## hebp1, Heme-binding protein 1, Xenopus laevis

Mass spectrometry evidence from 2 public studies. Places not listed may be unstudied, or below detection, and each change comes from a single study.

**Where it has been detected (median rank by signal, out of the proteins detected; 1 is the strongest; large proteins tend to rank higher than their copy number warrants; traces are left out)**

• oocytes	no. 2800 of 5100 (1 study)

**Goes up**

• dexamethasone (48 h) vs not induced, in Xenopus laevis A6-MCI kidney epithelial cells (inducible Multicilin): 2.4x (n=3)
• dexamethasone (72 h) vs not induced, in Xenopus laevis A6-MCI kidney epithelial cells (inducible Multicilin): 2x (n=3)